# Oryza sativa Os11g0482000 Small ribosomal subunit protein uS7c [A3CBA0]

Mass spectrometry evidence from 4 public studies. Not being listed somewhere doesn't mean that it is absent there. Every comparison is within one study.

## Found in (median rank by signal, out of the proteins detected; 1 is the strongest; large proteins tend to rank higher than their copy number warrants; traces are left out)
- seed — no. 110 of 6000 (1 study)
- leaf — no. 180 of 7800 (3 studies, 160 to 1400)
- seedling — no. 1700 of 4200 (1 study)

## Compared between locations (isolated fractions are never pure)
- seed vs leaf, in Oryza sativa: 2.4x higher (n=3)